**Urinary bacteria-related metabolites in gallstone patients with the Liver Qi Stagnation pattern compared with healthy adults**

Targeted measurements of urinary metabolites linked to gut bacteria and tryptophan metabolism were compared between two groups. One group was adults with gallstones classified by traditional Chinese medicine as the 'Liver Qi Stagnation' syndrome; the other was healthy adults. This syndrome is one of the two main patterns used to subtype gallstone patients in that tradition, alongside 'Liver-Gallbladder Damp-Heat'.

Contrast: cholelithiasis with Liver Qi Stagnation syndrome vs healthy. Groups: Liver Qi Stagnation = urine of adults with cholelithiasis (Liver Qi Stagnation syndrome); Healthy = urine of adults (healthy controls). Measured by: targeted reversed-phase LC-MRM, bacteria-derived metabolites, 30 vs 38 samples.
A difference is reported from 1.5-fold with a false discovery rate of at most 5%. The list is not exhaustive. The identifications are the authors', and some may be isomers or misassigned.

Of 39 compounds compared, 1 was higher and 2 lower in “Liver Qi Stagnation” than in “Healthy”.

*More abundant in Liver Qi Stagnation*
- Kynurenine  1.9×, 26/30 agree

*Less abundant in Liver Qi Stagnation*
- Homovanillic acid sulfate  2×, 25/30 agree
- Biotin  1.7×, 23/30 agree

Kynurenine, the first stable product of tryptophan breakdown along the kynurenine pathway, is higher in patients. Homovanillic acid sulfate, a conjugate of the main dopamine breakdown product, and biotin are lower. The 38 healthy replicates come from 33 individuals, so some are repeats. Spot-urine concentrations also vary with urine dilution.